# APZ42_031202 (CS domain-containing protein) in Daphnia magna

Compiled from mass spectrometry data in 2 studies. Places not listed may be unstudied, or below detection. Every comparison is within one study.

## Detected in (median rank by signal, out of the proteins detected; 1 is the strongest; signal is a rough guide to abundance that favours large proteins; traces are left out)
* whole organism: no. 810 of 2300 (1 study)
* gut: no. 1500 of 5000 (1 study)
* whole body: no. 1400 of 4400 (1 study)